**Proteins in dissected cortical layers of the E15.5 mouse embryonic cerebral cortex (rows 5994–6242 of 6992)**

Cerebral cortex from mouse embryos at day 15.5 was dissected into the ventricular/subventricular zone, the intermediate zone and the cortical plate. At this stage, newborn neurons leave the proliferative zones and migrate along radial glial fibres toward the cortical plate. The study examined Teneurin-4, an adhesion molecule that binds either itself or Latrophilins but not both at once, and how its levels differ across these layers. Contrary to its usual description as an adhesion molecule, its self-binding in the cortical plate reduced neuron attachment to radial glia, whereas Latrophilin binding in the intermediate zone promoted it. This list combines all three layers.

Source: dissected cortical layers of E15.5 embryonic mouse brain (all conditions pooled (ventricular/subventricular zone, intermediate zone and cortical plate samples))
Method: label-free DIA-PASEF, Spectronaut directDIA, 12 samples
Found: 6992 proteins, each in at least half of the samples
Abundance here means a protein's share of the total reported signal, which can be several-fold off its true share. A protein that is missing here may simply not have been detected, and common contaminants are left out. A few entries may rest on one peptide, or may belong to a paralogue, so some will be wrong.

| gene | accession | protein | abundance (ppm) | detected in |
| --- | --- | --- | --- | --- |
| Slc1a2 | P43006 | Excitatory amino acid transporter 2 | 7.9 | 12/12 |
| Nfrkb | Q6PIJ4 | Nuclear factor related to kappa-B-binding protein | 7.9 | 12/12 |
| Kyat1 | Q8BTY1 | Kynurenine--oxoglutarate transaminase 1 | 7.9 | 12/12 |
| Hint3 | Q9CPS6 | Adenosine 5'-monophosphoramidase HINT3 | 7.9 | 12/12 |
| Rc3h2 | P0C090 | Roquin-2 | 7.9 | 12/12 |
| Rufy1 | Q8BIJ7 | RUN and FYVE domain-containing protein 1 | 7.9 | 12/12 |
| Pex6 | Q99LC9 | Peroxisomal ATPase PEX6 | 7.9 | 11/12 |
| Pfkfb4 | Q6DTY7 | 6-phosphofructo-2-kinase/fructose-2,6-bisphosphatase 4 | 7.9 | 12/12 |
| Ppp1r14c | Q8R4S0 | Protein phosphatase 1 regulatory subunit 14C | 7.9 | 12/12 |
| Wdr45 | Q91VM3 | WD repeat domain phosphoinositide-interacting protein 4 | 7.9 | 12/12 |
| Shf | A2AQ87 | SH2 domain-containing adapter protein F | 7.9 | 12/12 |
| Ccdc91 | Q9D8L5 | Coiled-coil domain-containing protein 91 | 7.9 | 12/12 |
| Tpst1 | O70281 | Protein-tyrosine sulfotransferase 1 | 7.8 | 12/12 |
| Usb1 | Q91W78 | U6 snRNA phosphodiesterase 1 | 7.8 | 11/12 |
| Rhof | Q8BYP3 | Rho-related GTP-binding protein RhoF | 7.8 | 8/12 |
| Akap8l | Q9R0L7 | A-kinase anchor protein 8-like | 7.8 | 12/12 |
| Inpp5b | Q8K337 | Type II inositol 1,4,5-trisphosphate 5-phosphatase | 7.8 | 12/12 |
| Macrod1 | Q922B1 | ADP-ribose glycohydrolase MACROD1 | 7.8 | 12/12 |
| Arnt2 | Q61324 | Aryl hydrocarbon receptor nuclear translocator 2 | 7.8 | 12/12 |
| Sla | Q60898 | Src-like-adapter | 7.8 | 11/12 |
| Kmt5b | Q3U8K7 | Histone-lysine N-methyltransferase KMT5B | 7.8 | 10/12 |
| Qser1 | A0A338P6K9 | Glutamine and serine-rich protein 1 | 7.8 | 12/12 |
| Tbc1d14 | Q8CGA2 | TBC1 domain family member 14 | 7.8 | 12/12 |
| Ireb2 | Q811J3 | Iron-responsive element-binding protein 2 | 7.8 | 12/12 |
| F8a1 | Q00558 | 40-kDa huntingtin-associated protein | 7.8 | 12/12 |
| Kat8 | Q9D1P2 | Histone acetyltransferase KAT8 | 7.7 | 12/12 |
| Pcdh10 | E9PX28 | Protocadherin 10 | 7.7 | 11/12 |
| Ercc6l | Q8BHK9 | DNA excision repair protein ERCC-6-like | 7.7 | 12/12 |
| Klhl5 | E9Q1L2 | Kelch-like 5 | 7.7 | 12/12 |
| Lrfn1 | Q2WF71 | Leucine-rich repeat and fibronectin type III domain-containing protein 1 | 7.7 | 12/12 |
| Esyt1 | Q3U7R1 | Extended synaptotagmin-1 | 7.7 | 12/12 |
| Galc | P54818 | Galactocerebrosidase | 7.7 | 12/12 |
| Miga2 | Q8BK03 | Mitoguardin 2 | 7.7 | 10/12 |
| Ino80c | Q8BHA0 | INO80 complex subunit C | 7.7 | 11/12 |
| Minar2 | Q8C4X7 | Major intrinsically disordered NOTCH2-binding receptor 1-like homolog | 7.7 | 9/12 |
| Ctdsp1 | P58466 | Carboxy-terminal domain RNA polymerase II polypeptide A small phosphatase 1 | 7.7 | 11/12 |
| Gas1 | Q01721 | Growth arrest-specific protein 1 | 7.7 | 12/12 |
| Nudt8 | Q9CR24 | Mitochondrial coenzyme A diphosphatase NUDT8 | 7.7 | 12/12 |
| Ddx3y | Q62095 | ATP-dependent RNA helicase DDX3Y | 7.7 | 11/12 |
| Zfta | Q4VA45 | Zinc finger translocation-associated protein | 7.7 | 12/12 |
| Crb2 | Q80YA8 | Protein crumbs homolog 2 | 7.6 | 10/12 |
| Ddx52 | Q8K301 | Probable ATP-dependent RNA helicase DDX52 | 7.6 | 12/12 |
| Hlcs | Q920N2 | Biotin--protein ligase | 7.6 | 10/12 |
| Dop1a | Q8BL99 | Protein DOP1A | 7.6 | 12/12 |
| Cers2 | Q924Z4 | Ceramide synthase 2 | 7.6 | 12/12 |
| Cdh10 | P70408 | Cadherin-10 | 7.6 | 12/12 |
| Ydjc | Q14BV6 | Carbohydrate deacetylase | 7.6 | 10/12 |
| Sobp | Q0P5V2 | Sine oculis-binding protein homolog | 7.6 | 12/12 |
| Ambra1 | A2AH22 | Activating molecule in BECN1-regulated autophagy protein 1 | 7.6 | 12/12 |
| Tmem201 | A2A8U2 | Transmembrane protein 201 | 7.6 | 11/12 |
| Pno1 | Q9CPS7 | RNA-binding protein PNO1 | 7.6 | 12/12 |
| Mterf2 | Q8BKY8 | Transcription termination factor 2, mitochondrial | 7.6 | 12/12 |
| Caskin2 | Q8VHK1 | Caskin-2 | 7.6 | 12/12 |
| Wdr19 | Q3UGF1 | WD repeat-containing protein 19 | 7.6 | 12/12 |
| Tecpr2 | Q3UH45 | Tectonin beta-propeller repeat-containing 2 | 7.6 | 12/12 |
| Lrrc8d | Q8BGR2 | Volume-regulated anion channel subunit LRRC8D | 7.6 | 12/12 |
| Fez2 | Q6TYB5 | Fasciculation and elongation protein zeta-2 | 7.6 | 12/12 |
| Adcy6 | Q01341 | Adenylate cyclase type 6 | 7.6 | 12/12 |
| Sipa1l3 | G3X9J0 | Signal-induced proliferation-associated 1-like protein 3 | 7.6 | 12/12 |
| Ptgr3 | Q8BGC4 | Prostaglandin reductase-3 | 7.6 | 12/12 |
| Alkbh1 | P0CB42 | Nucleic acid dioxygenase ALKBH1 | 7.6 | 11/12 |
| Mgat2 | Q921V5 | Alpha-1,6-mannosyl-glycoprotein 2-beta-N-acetylglucosaminyltransferase | 7.6 | 12/12 |
| Slc6a1 | P31648 | Sodium- and chloride-dependent GABA transporter 1 | 7.5 | 12/12 |
| Wdr74 | Q8VCG3 | WD repeat-containing protein 74 | 7.5 | 12/12 |
| Snx9 | Q91VH2 | Sorting nexin-9 | 7.5 | 12/12 |
| Zkscan1 | Q8BGS3 | Zinc finger protein with KRAB and SCAN domains 1 | 7.5 | 12/12 |
| Nip7 | Q9CXK8 | 60S ribosome subunit biogenesis protein NIP7 homolog | 7.5 | 12/12 |
| Gm55359 | A0A2I3BQS8 | Predicted gene, 55359 | 7.5 | 12/12 |
| Xpa | Q64267 | DNA repair protein complementing XP-A cells homolog | 7.5 | 12/12 |
| Ercc4 | Q9QZD4 | DNA repair endonuclease XPF | 7.5 | 12/12 |
| Tmppe | D3Z286 | Transmembrane protein with metallophosphoesterase domain | 7.5 | 11/12 |
| Cd2ap | Q9JLQ0 | CD2-associated protein | 7.5 | 12/12 |
| Mbp | P04370 | Myelin basic protein | 7.5 | 11/12 |
| Noa1 | Q9JJG9 | Nitric oxide-associated protein 1 | 7.5 | 12/12 |
| Lrrtm1 | Q8K377 | Leucine-rich repeat transmembrane neuronal protein 1 | 7.5 | 9/12 |
| Rtn2 | O70622 | Reticulon-2 | 7.5 | 12/12 |
| Nek4 | Q9Z1J2 | Serine/threonine-protein kinase Nek4 | 7.5 | 12/12 |
| Dph2 | Q9CR25 | 2-(3-amino-3-carboxypropyl)histidine synthase subunit 2 | 7.5 | 12/12 |
| Pcdh7 | A0A0A6YY83 | Protocadherin 7 | 7.5 | 12/12 |
| Ddx31 | Q6NZQ2 | ATP-dependent DNA helicase DDX31 | 7.5 | 12/12 |
| Phf10 | Q9D8M7 | PHD finger protein 10 | 7.5 | 12/12 |
| Ccdc88c | Q6VGS5 | Protein Daple | 7.4 | 12/12 |
| Ing3 | Q8VEK6 | Inhibitor of growth protein 3 | 7.4 | 11/12 |
| Ift20 | Q61025 | Intraflagellar transport protein 20 homolog | 7.4 | 12/12 |
| Chm | Q9QXG2 | Rab proteins geranylgeranyltransferase component A 1 | 7.4 | 12/12 |
| Aplf | Q9D842 | Aprataxin and PNK-like factor | 7.4 | 12/12 |
| Rnasel | Q05921 | 2-5A-dependent ribonuclease | 7.4 | 12/12 |
| Acsl4 | Q9QUJ7 | Long-chain-fatty-acid--CoA ligase 4 | 7.4 | 12/12 |
| Mnt | O08789 | Max-binding protein MNT | 7.4 | 12/12 |
| Noc3l | Q8VI84 | Nucleolar complex protein 3 homolog | 7.4 | 12/12 |
| Bicra | F8VPZ9 | BRD4-interacting chromatin-remodeling complex-associated protein | 7.4 | 12/12 |
| Proser1 | Q5PRE5 | Proline and serine-rich protein 1 | 7.4 | 12/12 |
| Narf | Q9CYQ7 | Nuclear prelamin A recognition factor | 7.4 | 11/12 |
| Actr5 | Q80US4 | Actin-related protein 5 | 7.4 | 12/12 |
| Pcbd1 | P61458 | Pterin-4-alpha-carbinolamine dehydratase | 7.4 | 7/12 |
| Mak16 | Q8BGS0 | Protein MAK16 homolog | 7.4 | 12/12 |
| Smc5 | Q8CG46 | Structural maintenance of chromosomes protein 5 | 7.4 | 12/12 |
| Pigt | Q8BXQ2 | GPI-anchor transamidase component PIGT | 7.4 | 12/12 |
| Pagr1a | Q99L02 | PAXIP1-associated glutamate-rich protein 1A | 7.4 | 11/12 |
| Slc1a5 | Q9ESU7 | Amino acid transporter | 7.4 | 12/12 |
| Ung | P97931 | Uracil-DNA glycosylase | 7.4 | 7/12 |
| Bcl10 | Q9Z0H7 | B-cell lymphoma/leukemia 10 | 7.4 | 10/12 |
| Neu1 | O35657 | Sialidase-1 | 7.4 | 10/12 |
| Rnf130 | Q8VEM1 | E3 ubiquitin-protein ligase RNF130 | 7.4 | 12/12 |
| Tstd3 | Q9D0B5 | Thiosulfate sulfurtransferase/rhodanese-like domain-containing protein 3 | 7.4 | 11/12 |
| Syf2 | Q9D198 | Pre-mRNA-splicing factor SYF2 | 7.4 | 12/12 |
| Agfg2 | Q80WC7 | Arf-GAP domain and FG repeat-containing protein 2 | 7.4 | 12/12 |
| Smoc1 | Q8BLY1 | SPARC-related modular calcium-binding protein 1 | 7.4 | 12/12 |
| Tsc1 | Q9EP53 | Hamartin | 7.4 | 12/12 |
| Lrch3 | Q8BVU0 | DISP complex protein LRCH3 | 7.4 | 12/12 |
| Ciao2b | Q9D187 | Cytosolic iron-sulfur assembly component 2B | 7.4 | 12/12 |
| Dip2a | Q8BWT5 | Disco-interacting protein 2 homolog A | 7.4 | 12/12 |
| Lax1 | Q8BHB3 | Lymphocyte transmembrane adapter 1 | 7.4 | 8/12 |
| Rab3ip | A0A1W2P7K6 | Rab-3A-interacting protein | 7.3 | 12/12 |
| Traf6 | P70196 | TNF receptor-associated factor 6 | 7.3 | 12/12 |
| Oxsm | Q9D404 | 3-oxoacyl-[acyl-carrier-protein] synthase, mitochondrial | 7.3 | 12/12 |
| Pomk | Q3TUA9 | Protein O-mannose kinase | 7.3 | 11/12 |
| Akap13 | E9Q394 | A-kinase anchor protein 13 | 7.3 | 12/12 |
| Ntng2 | Q8R4F1 | Netrin-G2 | 7.3 | 10/12 |
| Armc9 | Q9D2I5 | LisH domain-containing protein ARMC9 | 7.3 | 10/12 |
| Rbm28 | Q8CGC6 | RNA-binding protein 28 | 7.3 | 12/12 |
| Btbd8 | D3YUB6 | BTB/POZ domain-containing protein 8 | 7.3 | 10/12 |
| Traf3ip1 | Q149C2 | TRAF3-interacting protein 1 | 7.3 | 11/12 |
| Tsen54 | Q8C2A2 | tRNA-splicing endonuclease subunit Sen54 | 7.3 | 11/12 |
| Rpusd3 | Q14AI6 | Mitochondrial mRNA pseudouridine synthase Rpusd3 | 7.3 | 11/12 |
| Tysnd1 | Q9DBA6 | Peroxisomal leader peptide-processing protease | 7.3 | 11/12 |
| Lmo4 | P61969 | LIM domain transcription factor LMO4 | 7.3 | 12/12 |
| Mboat7 | Q8CHK3 | Membrane-bound acylglycerophosphatidylinositol O-acyltransferase MBOAT7 | 7.3 | 12/12 |
| Mto1 | Q923Z3 | 5-taurinomethyluridine-[tRNA] synthase subunit MTO1, mitochondrial | 7.3 | 12/12 |
| Erc2 | Q6PH08 | ERC protein 2 | 7.3 | 11/12 |
| Cnot6 | Q8K3P5 | CCR4-NOT transcription complex subunit 6 | 7.3 | 12/12 |
| Bltp3b | A2RSJ4 | Bridge-like lipid transfer protein family member 3B | 7.3 | 12/12 |
| Calcoco1 | Q8CGU1 | Calcium-binding and coiled-coil domain-containing protein 1 | 7.3 | 12/12 |
| Itpkc | Q7TS72 | Inositol-trisphosphate 3-kinase C | 7.2 | 12/12 |
| Kctd13 | Q8BGV7 | BTB/POZ domain-containing adapter for CUL3-mediated RhoA degradation protein 1 | 7.2 | 8/12 |
| Yeats2 | Q3TUF7 | YEATS domain-containing protein 2 | 7.2 | 12/12 |
| Cnot8 | Q9D8X5 | CCR4-NOT transcription complex subunit 8 | 7.2 | 12/12 |
| Ankib1 | Q6ZPS6 | Ankyrin repeat and IBR domain-containing protein 1 | 7.2 | 12/12 |
| Myo9b | Q9QY06 | Unconventional myosin-IXb | 7.2 | 12/12 |
| Pias1 | O88907 | E3 SUMO-protein ligase PIAS1 | 7.2 | 12/12 |
| Exoc6 | Q8R313 | Exocyst complex component 6 | 7.2 | 10/12 |
| Gfod1 | Q3UHD2 | Glucose-fructose oxidoreductase domain-containing protein 1 | 7.2 | 11/12 |
| Mrpl20 | Q9CQL4 | Large ribosomal subunit protein bL20m | 7.2 | 12/12 |
| Ldb2 | O55203 | LIM domain-binding protein 2 | 7.2 | 12/12 |
| Vps37a | Q8CHS8 | Vacuolar protein sorting-associated protein 37A | 7.2 | 12/12 |
| Krr1 | Q8BGA5 | KRR1 small subunit processome component homolog | 7.2 | 12/12 |
| Haus1 | Q8BHX1 | HAUS augmin-like complex subunit 1 | 7.2 | 12/12 |
| Mpg | Q04841 | DNA-3-methyladenine glycosylase | 7.2 | 12/12 |
| Dcun1d4 | Q8CCA0 | DCN1-like protein 4 | 7.2 | 8/12 |
| Sipa1 | P46062 | Signal-induced proliferation-associated protein 1 | 7.2 | 11/12 |
| Ext2 | P70428 | Exostosin-2 | 7.2 | 12/12 |
| Zzef1 | Q5SSH7 | Zinc finger ZZ-type and EF-hand domain-containing protein 1 | 7.2 | 12/12 |
| Btbd2 | E9PY28 | BTB (POZ) domain-containing 2 | 7.2 | 12/12 |
| Rybp | Q8CCI5 | RING1 and YY1-binding protein | 7.2 | 12/12 |
| Gpc6 | Q9R087 | Glypican-6 | 7.2 | 12/12 |
| Cc2d1b | Q8BRN9 | Coiled-coil and C2 domain-containing protein 1B | 7.2 | 12/12 |
| Slc4a8 | Q8JZR6 | Electroneutral sodium bicarbonate exchanger 1 | 7.2 | 12/12 |
| Cdan1 | Q8CC12 | Codanin-1 | 7.1 | 12/12 |
| Epg5 | Q80TA9 | Ectopic P granules protein 5 homolog | 7.1 | 12/12 |
| Gle1 | Q8R322 | mRNA export factor GLE1 | 7.1 | 12/12 |
| Mapk12 | O08911 | Mitogen-activated protein kinase 12 | 7.1 | 11/12 |
| Abcd1 | P48410 | ATP-binding cassette sub-family D member 1 | 7.1 | 11/12 |
| Traf3 | Q60803 | TNF receptor-associated factor 3 | 7.1 | 12/12 |
| Nipa1 | Q8BHK1 | Magnesium transporter NIPA1 | 7.1 | 11/12 |
| Znf768 | Q8R0T2 | Zinc finger protein 768 | 7.1 | 11/12 |
| Wdr24 | Q8CFJ9 | GATOR2 complex protein WDR24 | 7.1 | 12/12 |
| Ttc33 | Q9D6K7 | Tetratricopeptide repeat protein 33 | 7.1 | 12/12 |
| Tnfaip8 | Q921Z5 | Tumor necrosis factor alpha-induced protein 8 | 7.1 | 10/12 |
| Ndn | P25233 | Necdin | 7.1 | 12/12 |
| Usp16 | Q99LG0 | Ubiquitin carboxyl-terminal hydrolase 16 | 7.1 | 12/12 |
| Acsl1 | P41216 | Long-chain-fatty-acid--CoA ligase 1 | 7.1 | 12/12 |
| Npdc1 | Q64322 | Neural proliferation differentiation and control protein 1 | 7.1 | 11/12 |
| Zmynd11 | Q8R5C8 | Zinc finger MYND domain-containing protein 11 | 7.1 | 12/12 |
| Melk | Q61846 | Maternal embryonic leucine zipper kinase | 7.1 | 11/12 |
| Scart1 | A0A1B0GSB0 | Scavenger receptor family member-expressed on T cells 1 | 7.1 | 12/12 |
| Prrt1 | O35449 | Proline-rich transmembrane protein 1 | 7.1 | 8/12 |
| Gnpnat1 | Q9JK38 | Glucosamine 6-phosphate N-acetyltransferase | 7 | 12/12 |
| Peli1 | Q8C669 | E3 ubiquitin-protein ligase pellino homolog 1 | 7 | 12/12 |
| Lrba | Q9ESE1 | Lipopolysaccharide-responsive and beige-like anchor protein | 7 | 12/12 |
| Atg2a | Q6P4T0 | Autophagy-related protein 2 homolog A | 7 | 12/12 |
| Ythdc2 | B2RR83 | 3'-5' RNA helicase YTHDC2 | 7 | 11/12 |
| Edrf1 | Q6GQV7 | Erythroid differentiation-related factor 1 | 7 | 10/12 |
| Ptov1 | Q91VU8 | Prostate tumor-overexpressed gene 1 protein homolog | 7 | 12/12 |
| Lrp4 | Q8VI56 | Low-density lipoprotein receptor-related protein 4 | 7 | 12/12 |
| Smad3 | Q8BUN5 | Mothers against decapentaplegic homolog 3 | 7 | 8/12 |
| Tada2b | D3YW26 | Transcriptional adaptor 2B | 7 | 12/12 |
| Rasa2 | P58069 | Ras GTPase-activating protein 2 | 7 | 11/12 |
| Slc30a5 | Q8R4H9 | Proton-coupled zinc antiporter SLC30A5 | 7 | 12/12 |
| Emsy | Q8BMB0 | BRCA2-interacting transcriptional repressor EMSY | 7 | 12/12 |
| Pop4 | Q9CR08 | Ribonuclease P protein subunit p29 | 7 | 12/12 |
| Stard5 | Q9EPQ7 | StAR-related lipid transfer protein 5 | 7 | 12/12 |
| Chlsn | Q9CXL3 | Cholesin | 7 | 12/12 |
| Mcm8 | Q9CWV1 | DNA helicase MCM8 | 7 | 10/12 |
| Metap1d | Q9CPW9 | Methionine aminopeptidase 1D, mitochondrial | 7 | 12/12 |
| Pdzrn3 | Q69ZS0 | E3 ubiquitin-protein ligase PDZRN3 | 7 | 11/12 |
| Heatr5a | Q5PRF0 | HEAT repeat-containing protein 5A | 7 | 11/12 |
| Ppp1r3f | Q9JIG4 | Protein phosphatase 1 regulatory subunit 3F | 7 | 10/12 |
| Pkd2 | O35245 | Polycystin-2 | 7 | 10/12 |
| Cdc40 | Q9DC48 | Pre-mRNA-processing factor 17 | 7 | 12/12 |
| Scyl3 | Q9DBQ7 | Protein-associating with the carboxyl-terminal domain of ezrin | 7 | 12/12 |
| Ttc7b | E9Q6P5 | Tetratricopeptide repeat protein 7B | 6.9 | 12/12 |
| Pcdhb9 | E9Q5G2 | Protocadherin beta 9 | 6.9 | 11/12 |
| Ccdc136 | Q3TVA9 | Coiled-coil domain-containing protein 136 | 6.9 | 10/12 |
| Pecam1 | Q08481 | Platelet endothelial cell adhesion molecule | 6.9 | 11/12 |
| Sec14l2 | Q99J08 | SEC14-like protein 2 | 6.9 | 11/12 |
| Tshz3 | Q8CGV9 | Teashirt homolog 3 | 6.9 | 9/12 |
| Rad1 | Q9QWZ1 | Cell cycle checkpoint protein RAD1 | 6.9 | 11/12 |
| Sapcd2 | Q9D818 | Suppressor APC domain-containing protein 2 | 6.9 | 12/12 |
| Cdr2l | A2A6T1 | Cerebellar degeneration-related protein 2-like | 6.9 | 12/12 |
| Ercc3 | P49135 | General transcription and DNA repair factor IIH helicase/translocase subunit XPB | 6.9 | 12/12 |
| Rilpl1 | Q9JJC6 | RILP-like protein 1 | 6.9 | 12/12 |
| Dus2 | Q9D7B1 | tRNA-dihydrouridine(20) synthase [NAD(P)+]-like | 6.9 | 12/12 |
| Endod1 | Q8C522 | Endonuclease domain-containing 1 protein | 6.9 | 10/12 |
| Clasrp | Q8CFC7 | CLK4-associating serine/arginine rich protein | 6.9 | 12/12 |
| Pik3c2a | Q61194 | Phosphatidylinositol 4-phosphate 3-kinase C2 domain-containing subunit alpha | 6.9 | 12/12 |
| Med26 | Q7TN02 | Mediator of RNA polymerase II transcription subunit 26 | 6.9 | 12/12 |
| Unc13b | Q9Z1N9 | Protein unc-13 homolog B | 6.9 | 12/12 |
| Impa2 | Q91UZ5 | Inositol monophosphatase 2 | 6.8 | 10/12 |
| Tbc1d8b | A3KGB4 | TBC1 domain family member 8B | 6.8 | 11/12 |
| Bnip2 | O54940 | BCL2/adenovirus E1B 19 kDa protein-interacting protein 2 | 6.8 | 12/12 |
| Map3k7 | Q62073 | Mitogen-activated protein kinase kinase kinase 7 | 6.8 | 12/12 |
| Fam118a | Q91YN1 | Protein FAM118A | 6.8 | 12/12 |
| Xpo6 | Q924Z6 | Exportin-6 | 6.8 | 12/12 |
| Ube3b | Q9ES34 | Ubiquitin-protein ligase E3B | 6.8 | 12/12 |
| Ift88 | Q61371 | Intraflagellar transport protein 88 homolog | 6.8 | 12/12 |
| Rnaseh1 | O70338 | Ribonuclease H1 | 6.8 | 12/12 |
| Ankrd54 | Q91WK7 | Ankyrin repeat domain-containing protein 54 | 6.8 | 12/12 |
| mt-Nd2 | P03893 | NADH-ubiquinone oxidoreductase chain 2 | 6.8 | 12/12 |
| Tmem168 | Q91VX9 | Transmembrane protein 168 | 6.8 | 11/12 |
| Prc1 | Q99K43 | Protein regulator of cytokinesis 1 | 6.8 | 12/12 |
| Atpaf1 | Q811I0 | ATP synthase mitochondrial F1 complex assembly factor 1 | 6.8 | 12/12 |
| Id4 | P41139 | DNA-binding protein inhibitor ID-4 | 6.8 | 12/12 |
| Gtf3c6 | Q9D8P7 | General transcription factor 3C polypeptide 6 | 6.8 | 12/12 |
| Dnajb5 | O89114 | DnaJ homolog subfamily B member 5 | 6.8 | 12/12 |
| Ccdc97 | Q9DBT3 | Coiled-coil domain-containing protein 97 | 6.8 | 12/12 |
| Rims2 | Q9EQZ7 | Regulating synaptic membrane exocytosis protein 2 | 6.8 | 10/12 |
| Vrtn | Q3SYK4 | Vertnin | 6.7 | 12/12 |
| Sos2 | Q02384 | Son of sevenless homolog 2 | 6.7 | 11/12 |
| Cit | P49025 | Citron Rho-interacting kinase | 6.7 | 12/12 |
| Dhps | Q3TXU5 | Deoxyhypusine synthase | 6.7 | 12/12 |
| Tulp3 | O88413 | Tubby-related protein 3 | 6.7 | 12/12 |
| Parp2 | O88554 | Poly [ADP-ribose] polymerase 2 | 6.7 | 12/12 |
| Dnttip1 | Q99LB0 | Deoxynucleotidyltransferase terminal-interacting protein 1 | 6.7 | 12/12 |
| Prkd2 | Q8BZ03 | Serine/threonine-protein kinase D2 | 6.7 | 12/12 |
| Ing1 | Q9QXV3 | Inhibitor of growth protein 1 | 6.7 | 12/12 |
| Zbed3 | Q9D0L1 | Zinc finger BED domain-containing protein 3 | 6.7 | 9/12 |
| Npr2 | Q6VVW5 | Atrial natriuretic peptide receptor 2 | 6.7 | 12/12 |
| Wrap53 | Q8VC51 | Telomerase Cajal body protein 1 | 6.7 | 12/12 |
| Imp3 | Q921Y2 | U3 small nucleolar ribonucleoprotein protein IMP3 | 6.7 | 11/12 |